Title: hutU (Urocanate hydratase) in Acinetobacter baumannii

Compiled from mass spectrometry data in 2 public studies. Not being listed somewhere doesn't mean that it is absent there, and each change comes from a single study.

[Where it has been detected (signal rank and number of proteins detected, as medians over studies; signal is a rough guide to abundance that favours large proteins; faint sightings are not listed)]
- cultured cells	#650 of 2000 (2 studies, 130 to 1200)

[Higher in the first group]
- Acinetobacter baumannii ATCC 19606 cells; xanthocillin X vs DMSO: 1.5× (n=4)

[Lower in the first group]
- whole-cell lysates of Acinetobacter baumannii AB5075 grown in LB; surA skp degP triple knockout vs wild type: 1.8× (n=3)